**Cavia porcellus Uncharacterized protein (FXR1)**

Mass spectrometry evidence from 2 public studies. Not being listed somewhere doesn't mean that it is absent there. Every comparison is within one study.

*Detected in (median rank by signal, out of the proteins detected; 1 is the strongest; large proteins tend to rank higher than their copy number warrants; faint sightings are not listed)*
- retina — no. 770 of 6600 (1 study)
- choroid — no. 780 of 6700 (1 study)
- sclera — no. 1100 of 6100 (1 study)

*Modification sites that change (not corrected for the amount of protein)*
- S641 phosphorylation (XP_013005603.1): aortic constriction plus isoproterenol heart failure vs sham control, in left ventricle free wall of guinea pig hearts: 1.3-fold lower (n=4)